Atp5l, Putative uncharacterized protein, Mus musculus [IPI00133342]

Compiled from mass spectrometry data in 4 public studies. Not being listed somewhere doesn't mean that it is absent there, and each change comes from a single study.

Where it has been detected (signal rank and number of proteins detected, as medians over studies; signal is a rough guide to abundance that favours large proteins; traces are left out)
- Hepa 1-6 cells	rank 86 of 4500 (1 study)
- AML12 cells	rank 1100 of 4100 (1 study)
- muscle	rank 1000 of 3500 (1 study)

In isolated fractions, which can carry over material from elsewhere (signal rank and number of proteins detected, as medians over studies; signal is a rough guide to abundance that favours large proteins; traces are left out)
- striatum, synaptosomes	rank 390 of 7800 (1 study)